# PG 40:4

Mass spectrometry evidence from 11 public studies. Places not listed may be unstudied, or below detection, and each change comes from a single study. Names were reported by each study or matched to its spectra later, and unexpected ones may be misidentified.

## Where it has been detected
  cultured cells (Trypanosoma brucei brucei) [2 studies]
  blood plasma (Homo sapiens) [1 study]
  BT-549 cells (Homo sapiens) [1 study]
  prostate (Homo sapiens) [1 study]
  brain organoids (Homo sapiens) [1 study]
  epididymal adipose tissue (Mus musculus) [1 study]
  RAW264.7 cells (Mus musculus) [1 study]
  Neuro2A cells (Mus musculus) [1 study]
  distal colon (Rattus norvegicus) [1 study]
  colon (Rattus norvegicus) [1 study]
  intestinal neoplasm (Rattus norvegicus) [1 study]

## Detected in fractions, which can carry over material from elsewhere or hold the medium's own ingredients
  RAW264.7 cells, dense microsomes (Mus musculus) [1 study]
  RAW264.7 cells, mitochondria (Mus musculus) [1 study]
  RAW264.7 cells, nucleus (Mus musculus) [1 study]
  RAW264.7 cells, plasma membrane (Mus musculus) [1 study]

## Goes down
  colon of rats | fish oil vs no fish oil, both with AOM | 2.2× (n=3)
  distal colon of rats | fish oil vs no fish oil, with tumor | 2.9× (n=3)